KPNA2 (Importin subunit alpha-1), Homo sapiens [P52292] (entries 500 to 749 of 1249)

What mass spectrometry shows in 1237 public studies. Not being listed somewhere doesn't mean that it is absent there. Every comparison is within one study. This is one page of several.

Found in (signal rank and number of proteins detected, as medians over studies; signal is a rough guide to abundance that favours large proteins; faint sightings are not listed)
- DKFZ-BT40 cells | rank 1600 of 5600 (1 study)
- dermal fibroblasts | rank 1500 of 4900 (8 studies, middle half 1400 to 1900)
- pancreatic duct-like organoids | rank 1600 of 5200 (2 studies, 1500 to 1700)
- Capan-2 cells | rank 1100 of 2400 (3 studies, 850 to 2100)
- pancreatic cancer cell lines | rank 1300 of 3500 (1 study)
- UPMM3 cells | rank 1200 of 3200 (1 study)
- ME-1 cells | rank 1700 of 5800 (1 study)
- cardiac organoids | rank 1600 of 5200 (2 studies, 1300 to 1900)
- myoblasts | rank 1100 of 2700 (2 studies, 640 to 1600)
- coronary artery endothelial cells | rank 1500 of 4700 (3 studies, 1400 to 1500)
- Tig120 fibroblasts | rank 1300 of 3500 (1 study)
- NUGC-4 cells | rank 1100 of 2300 (1 study)
- melanoma | rank 1900 of 7400 (2 studies, 580 to 3200)
- midbrain organoids | rank 1100 of 2500 (1 study)
- H1944 cells | rank 1200 of 2700 (1 study)
- OE33 cells | rank 1500 of 4600 (2 studies, 720 to 2300)
- mature monocyte-derived dendritic cells | rank 1400 of 3800 (1 study)
- pericytes (Homo sapiens with Human immunodeficiency virus 1 with Severe acute respiratory syndrome coronavirus 2) | rank 1800 of 6500 (1 study)
- astrocytes (Homo sapiens with Severe acute respiratory syndrome coronavirus 2) | rank 1700 of 5600 (1 study)
- astrocytes (Homo sapiens with Human immunodeficiency virus 1 with Severe acute respiratory syndrome coronavirus 2) | rank 1700 of 5600 (1 study)
- AsPC-1 cells | rank 1700 of 5300 (2 studies, 1400 to 1900)
- NCI-H838 cells | rank 1300 of 3100 (1 study)
- bone marrow mesenchymal progenitor cells | rank 1300 of 3500 (1 study)
- hepatic stellate cells | rank 1800 of 6400 (1 study)
- LGG275 astrocytoma cells | rank 1700 of 5300 (1 study)
- kidney tubular epithelial cells | rank 2200 of 9200 (1 study)
- TT cells | rank 2100 of 8100 (1 study)
- vertebra | rank 1800 of 5700 (1 study)
- PeTa cells | rank 1400 of 3700 (1 study)
- neuroepithelial stem cells | rank 1300 of 3200 (1 study)
- embryo | rank 820 of 1200 (1 study)
- lung | rank 2000 of 6700 (4 studies, 1700 to 5000)
- ARPE-19 cells | rank 1900 of 6600 (2 studies, 1100 to 2800)
- BT40 cells | rank 1600 of 4600 (1 study)
- cardiac microtissue | rank 1400 of 3300 (1 study)
- foreskin fibroblasts | rank 1700 of 4900 (2 studies, 1200 to 2200)
- keratinocytes | rank 1500 of 4100 (6 studies, 730 to 2200)
- double-positive cells | rank 1800 of 5800 (1 study)
- jejunal enteroids | rank 2000 of 6700 (1 study)
- breast | rank 1900 of 5900 (1 study)
- renal proximal tubular epithelial cells (Homo sapiens with BK polyomavirus) | rank 2100 of 7500 (1 study)
- pluripotent stem cell-derived neurons | rank 1600 of 4100 (1 study)
- MKL-1 cells (Homo sapiens with Merkel cell polyomavirus) | rank 1600 of 3900 (1 study)
- ventricular zone | rank 1300 of 2600 (1 study)
- GSC456 glioblastoma stem cells | rank 2100 of 7000 (1 study)
- brain organoids (Homo sapiens with Oropouche virus) | rank 1800 of 5200 (1 study)
- colon organoids | rank 1900 of 5400 (2 studies, 1800 to 2000)
- vertebra bone marrow | rank 1900 of 5400 (1 study)
- renal proximal tubular epithelial cells | rank 2300 of 7500 (1 study)
- mature monocyte-derived dendritic cells (Homo sapiens with human herpesvirus 1) | rank 1600 of 3800 (1 study)
- placenta | rank 1000 of 1600 (1 study)
- KURAMOCHI cells | rank 1900 of 5100 (1 study)
- skin tumor | rank 2200 of 6500 (1 study)
- leukemic stem/progenitor cells | rank 2400 of 7800 (1 study)
- neurons | rank 2100 of 5800 (1 study)
- skin organoid epidermis | rank 2300 of 7100 (1 study)
- myoblasts (Homo sapiens with Zika virus) | rank 1600 of 3300 (1 study)
- RERF-LC-KJ cells | rank 1600 of 3300 (1 study)
- urothelial cells | rank 2400 of 7500 (1 study)
- soleus muscle | rank 2100 of 5800 (1 study)
- pelvis | rank 2100 of 5400 (1 study)
- AML cells | rank 2200 of 5800 (4 studies, 1200 to 3300)
- iPSC-derived macrophages | rank 2400 of 7200 (2 studies, 1400 to 3400)
- NCI-H929 cells | rank 2600 of 8500 (1 study)
- skull | rank 2000 of 5100 (1 study)
- THP-1 macrophages | rank 2000 of 4900 (5 studies, 1500 to 2600)
- induced regulatory T cells | rank 1700 of 3500 (1 study)
- HBLAK cells | rank 1400 of 2400 (1 study)
- colorectal tumor | rank 2300 of 6100 (3 studies, 2000 to 3000)
- valve interstitial cells | rank 2500 of 7600 (1 study)
- mature monocyte-derived dendritic cells (Homo sapiens with human herpesvirus 2) | rank 1800 of 3800 (1 study)
- urothelial cells (Homo sapiens with BK polyomavirus) | rank 2500 of 7500 (1 study)
- cortical organoids | rank 2100 of 4900 (4 studies, 1400 to 3000)
- pelvis bone marrow | rank 2200 of 5500 (1 study)
- iPSC-derived retinal pigment epithelium | rank 2600 of 7600 (1 study)
- ovarian tumor | rank 2600 of 7300 (3 studies, 1300 to 3200)
- lung tumor | rank 2200 of 5700 (4 studies, 1600 to 3000)
- monocyte-derived mature dendritic cells | rank 1900 of 3900 (1 study)
- THP-1 cells (Homo sapiens with Mycobacterium marinum) | rank 1700 of 3100 (1 study)
- gingival fibroblasts (Homo sapiens with Human alphaherpesvirus 1) | rank 2200 of 5200 (1 study)
- epidermis of skin equivalent | rank 1800 of 3700 (1 study)
- lung adenocarcinoma cells | rank 2600 of 7100 (2 studies, 220 to 4900)
- skeletal muscle myotubes | rank 1800 of 3400 (2 studies, 1500 to 2100)
- VCaP cells | rank 2400 of 6300 (2 studies, 1600 to 3300)
- bone marrow mesenchymal stromal cells | rank 2300 of 5800 (1 study)
- SW1710 cells | rank 1500 of 2500 (1 study)
- meibomian gland carcinoma cells | rank 1900 of 3800 (1 study)
- AMO-1 cells | rank 1900 of 3900 (2 studies, 1100 to 2700)
- bone marrow leukemic blasts | rank 1400 of 2200 (1 study)
- breast cell lines | rank 1500 of 2300 (1 study)
- monocyte-derived mature dendritic cells (Homo sapiens with Human alphaherpesvirus 1) | rank 2000 of 3900 (1 study)
- patient-derived tumoroids | rank 2600 of 6600 (1 study)
- pericytes | rank 2500 of 6500 (1 study)
- cortical neurons | rank 1500 of 2200 (1 study)
- head and neck squamous cell carcinoma tumor | rank 3000 of 9200 (1 study)
- endometrium | rank 2000 of 4000 (1 study)
- skin | rank 2200 of 4700 (1 study)
- iPSC-derived astrocytes | rank 2700 of 6900 (3 studies, 1700 to 2700)
- mesangial cells | rank 2700 of 6800 (1 study)
- pancreatic neuroendocrine neoplasm | rank 2700 of 7000 (1 study)
- pancreatic β-like cell spheroids | rank 1600 of 2400 (1 study)
- SEM cells | rank 3000 of 8100 (1 study)
- induced hepatocytes | rank 2500 of 5900 (1 study)
- internal thoracic artery endothelial cells | rank 1800 of 3000 (1 study)
- peripheral blood leukemia cells | rank 2500 of 5600 (3 studies, 2200 to 2700)
- oral squamous cell carcinoma | rank 2200 of 4600 (1 study)
- colorectal adenoma | rank 2600 of 6300 (2 studies, 1800 to 3400)
- monocyte-derived macrophages | rank 2600 of 5800 (4 studies, 1900 to 3100)
- differentiated neurons | rank 2000 of 3200 (1 study)
- low-density neutrophils | rank 2000 of 3200 (1 study)
- tonsil | rank 2500 of 5000 (1 study)
- myotubes | rank 2100 of 3500 (2 studies, 1500 to 2700)
- liver metastasis | rank 3000 of 7000 (1 study)
- patient-derived glioblastoma cells | rank 2300 of 4100 (1 study)
- bone marrow plasma cells | rank 2700 of 5900 (1 study)
- pancreas | rank 2800 of 6400 (1 study)
- breast tumor | rank 2300 of 4100 (5 studies, 1600 to 3100)
- iPSC-derived midbrain dopaminergic neurons | rank 3000 of 6800 (2 studies, 2300 to 3600)
- synovial fibroblasts | rank 2800 of 6000 (1 study)
- monocyte-derived mature dendritic cells (Homo sapiens with Human alphaherpesvirus 2) | rank 2300 of 3900 (1 study)
- bronchial epithelial cells | rank 2200 of 3700 (3 studies, 460 to 3100)
- CD34+ bone marrow cells | rank 2300 of 4100 (1 study)
- peripheral blood AML blasts | rank 2700 of 5500 (1 study)
- retinal pigment epithelium | rank 3100 of 7100 (1 study)
- N/TERT-1 keratinocytes | rank 3000 of 6900 (1 study)
- primary hepatocytes | rank 2700 of 5400 (2 studies, 2500 to 2900)
- kidney organoids | rank 2300 of 3800 (2 studies, 1800 to 2900)
- ovarian carcinoma | rank 2500 of 4400 (1 study)
- liver | rank 3000 of 6300 (2 studies, 2400 to 3600)
- skull bone marrow | rank 2500 of 4300 (1 study)
- rectal cancer | rank 2400 of 4000 (1 study)
- iPSC-derived cardioids | rank 2600 of 4600 (1 study)
- organotypic epidermis | rank 3200 of 6700 (1 study)
- HFFF-TERT fibroblasts (Homo sapiens with human cytomegalovirus) | rank 3000 of 5800 (1 study)
- stem cell-derived cardiomyocyte aggregates | rank 2500 of 4000 (1 study)
- choroid plexus organoids | rank 3100 of 6300 (1 study)
- granulosa cells | rank 2800 of 5200 (2 studies, 2200 to 3500)
- hepatic progenitor cells | rank 2300 of 3400 (1 study)
- HFFF2 cells | rank 3300 of 6700 (1 study)
- nasal mucosa | rank 2600 of 4000 (1 study)
- articular chondrocytes | rank 3500 of 7200 (1 study)
- cardiac fibroblasts | rank 2600 of 3900 (1 study)
- transplanted colon organoids | rank 2900 of 4700 (1 study)
- proximal tubular epithelial cells | rank 3400 of 6400 (1 study)
- SiHa cells (Homo sapiens with Human papillomavirus type 16) | rank 2700 of 3900 (1 study)
- enteroids | rank 3400 of 6300 (1 study)
- heart left ventricle | rank 3700 of 6800 (2 studies, 2900 to 4400)
- bronchial epithelial cells (Homo sapiens with Severe acute respiratory syndrome-related coronavirus) | rank 3400 of 5400 (1 study)
- bronchial epithelial cells (Homo sapiens with Severe acute respiratory syndrome coronavirus 2) | rank 3400 of 5400 (1 study)
- esophagus | rank 3600 of 5900 (2 studies, 3100 to 4100)
- bile duct | rank 3200 of 4600 (1 study)
- colon mucosa | rank 3300 of 4900 (1 study)
- colon | rank 3700 of 5800 (2 studies, 3300 to 4100)
- CD34+ hematopoietic stem/progenitor cells | rank 4100 of 7000 (1 study)
- brain | rank 4000 of 6300 (1 study)
- mobilized peripheral blood CD34+ cells | rank 4600 of 8300 (1 study)
- metastatic pancreatic ductal adenocarcinoma tumor | rank 4400 of 7000 (1 study)
- peripheral blood mononuclear cells | rank 4300 of 6600 (1 study)
- prefrontal cortex | rank 4900 of 8500 (1 study)
- left ventricle | rank 4400 of 6700 (2 studies, 4300 to 4500)
- colon goblet cells | rank 4500 of 6800 (1 study)
- jejunal mucosa | rank 4500 of 6400 (1 study)
- synovial membrane | rank 4700 of 7000 (1 study)

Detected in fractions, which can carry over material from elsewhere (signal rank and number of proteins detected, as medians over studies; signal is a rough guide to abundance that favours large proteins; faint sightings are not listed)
- SHEP21N cells, membranes | rank 26 of 3200 (1 study)
- HEK293 cells, chromatin | rank 120 of 4500 (1 study)
- K562 cells, lysosomal insoluble fraction | rank 120 of 3600 (1 study)
- KBM-7 cells, chromatin | rank 150 of 3200 (1 study)
- NCI-H358 cells in decellularized lung scaffold, extracellular matrix extract (Homo sapiens with Rattus norvegicus) | rank 150 of 3000 (1 study)
- HEK293 cells, Sarkosyl-soluble fraction | rank 170 of 3300 (1 study)
- BEAS-2B cells, nucleus | rank 180 of 3600 (1 study)
- BEAS-2B cells, cytoplasm | rank 200 of 3800 (1 study)
- HEK293 cells, cytosol | rank 150 of 2200 (2 studies, 130 to 170)
- naive pluripotent stem cells, chromatin | rank 240 of 5600 (1 study)
- HEK293T cells, FUS droplets | rank 160 of 2400 (1 study)
- C-33 A cells, cytoplasm | rank 170 of 2300 (1 study)
- HEK293F cells, nucleus | rank 280 of 5100 (1 study)
- Jurkat cells, nucleus | rank 170 of 1900 (1 study)
- U2OS cells, chromatin | rank 240 of 3600 (2 studies, 150 to 330)
- MDA-MB-231 cells, nucleus | rank 270 of 4600 (1 study)
- HAP1 cells, nucleus | rank 200 of 2400 (1 study)
- RPE1 cells, chromatin | rank 290 of 4600 (1 study)
- HEK293F cells, cytosol | rank 230 of 2900 (1 study)
- HEK293 cells, exported nanoparticle-condensate complexes | rank 230 of 2500 (1 study)
- virions (Zaire ebolavirus with Homo sapiens) | rank 260 of 3300 (1 study)
- HEK293T cells, culture medium | rank 190 of 1600 (1 study)
- OVCAR-8 cells, cell surface | rank 180 of 1300 (1 study)
- HEK293F cells, cytoplasm | rank 380 of 5700 (1 study)
- T128 cells, cell surface | rank 280 of 2800 (1 study)
- rhabdomyosarcoma cells, membranes | rank 360 of 4500 (1 study)
- HEK293 cells, polysome fractions 9-10 | rank 290 of 2900 (1 study)
- U2OS cells, nucleus | rank 270 of 2300 (2 studies, 110 to 430)
- MDA-MB-231 cells, sheddome supernatant | rank 270 of 2100 (1 study)
- HEK293T cells, microsomes | rank 480 of 6400 (1 study)
- HEK293 cells, soluble fraction | rank 390 of 4300 (1 study)
- Huh7 cells, cytoplasm | rank 460 of 5700 (1 study)
- H1299 cells, nuclear inclusions | rank 350 of 3300 (1 study)
- HEK293 cells, polysome fractions 11-20 | rank 300 of 2300 (1 study)
- BLaER1 cells, chromatin | rank 450 of 4800 (1 study)
- IMR-90 cells, insoluble fraction | rank 560 of 7300 (1 study)
- iPSC-derived motor neurons, synaptosomes | rank 380 of 3300 (1 study)
- SK-OV-3 cells, extracellular vesicles | rank 230 of 1200 (1 study)
- HCT116 cells, nucleoli | rank 210 of 970 (1 study)
- induced pluripotent stem cells, culture medium | rank 260 of 1600 (1 study)
- K562 cells, NP-40-soluble fraction | rank 530 of 5400 (1 study)
- Expi293F cells, extracellular vesicles | rank 390 of 2900 (1 study)
- U2OS cells, SDS-insoluble fraction | rank 230 of 1000 (1 study)
- REH cells, nucleus | rank 280 of 1400 (1 study)
- U2OS cells, microtubule-enriched residue | rank 400 of 2800 (1 study)
- HEK293 cells, nucleoplasm | rank 460 of 3700 (2 studies)
- pancreatic cancer cell lines, nucleus | rank 400 of 2800 (1 study)
- HCT116 cells, cytoplasm | rank 420 of 3000 (2 studies, 280 to 560)
- MDA-MB-231 cells, mitochondria | rank 350 of 2100 (1 study)
- HIPEC cells, extracellular vesicles (Homo sapiens with Human betaherpesvirus 5) | rank 370 of 2300 (1 study)
- K562 cells, lysosomes | rank 480 of 3700 (1 study)
- KU812 cells, RNA-binding proteome | rank 290 of 1400 (1 study)
- PNT2 cells, membranes | rank 430 of 3000 (1 study)
- NCCIT cells, membranes | rank 460 of 3400 (1 study)
- virions (Human betaherpesvirus 5 with Homo sapiens) | rank 380 of 2300 (2 studies, 200 to 560)
- 16HBE14o- cells, microvesicles | rank 490 of 3800 (1 study)
- Huh7 cells, polysomes | rank 260 of 990 (1 study)
- MIA PaCa-2 cells, membranes | rank 400 of 2300 (1 study)
- IMR-90 cells, soluble fraction | rank 700 of 7100 (1 study)
- HIPEC cells, extracellular vesicles | rank 400 of 2200 (1 study)
- primary NK cells, extracellular vesicles | rank 350 of 1700 (1 study)
- HEK293T cells, gel filtration complex fractions | rank 340 of 1500 (1 study)
- JEG-3 cells, extracellular vesicles (Homo sapiens with Zika virus) | rank 350 of 1600 (1 study)
- Man-13 embryonic stem cells, culture medium | rank 420 of 2300 (1 study)
- HEK293 cells, culture medium | rank 390 of 1900 (2 studies, 290 to 490)
- Huh7 cells, polysomes (Homo sapiens with Poliovirus) | rank 280 of 990 (1 study)
- MDA-MB-231 cells, membranes | rank 600 of 4300 (1 study)
- HEK293 cells, nucleus | rank 320 of 1200 (1 study)
- LAPC-4 cells, extracellular vesicles | rank 690 of 5600 (1 study)
- P493-6 cells, membranes | rank 490 of 2700 (1 study)
- fibroblasts, cytosol (Homo sapiens with Murine respirovirus) | rank 720 of 5900 (1 study)
- fibroblasts, cytosol | rank 740 of 6100 (1 study)
- T47D cells, mitochondria | rank 430 of 2100 (1 study)
- Jurkat cells, extracellular vesicles | rank 610 of 4100 (2 studies, 390 to 840)
- SW480 cells, extracellular vesicles | rank 430 of 2000 (1 study)
- JEG-3 cells, extracellular vesicles | rank 390 of 1600 (1 study)
- HEK293F cells, sucrose cushion pellet | rank 440 of 2000 (1 study)
- MIA PaCa-2 cells, soluble fraction | rank 440 of 2000 (1 study)
- lung cancer cell lines, culture medium | rank 650 of 4100 (1 study)
- pancreatic cancer cell lines, culture medium | rank 650 of 4100 (1 study)
- NB-EBC1 cells, plasma membrane | rank 720 of 5000 (1 study)
- MDA-MB-231 cells, culture medium | rank 530 of 2700 (3 studies, 460 to 610)
- Huh7 cells, nucleus | rank 670 of 4200 (1 study)
- HCT116 cells, nucleus | rank 590 of 3100 (4 studies, 160 to 910)
- MEG-01 cells, secretome | rank 520 of 2300 (1 study)
- iPSC-derived cardiac fibroblast matrix, decellularized extracellular matrix | rank 820 of 5700 (1 study)
- MDA-MB-231 cells, extracellular vesicles | rank 480 of 1900 (3 studies, 390 to 490)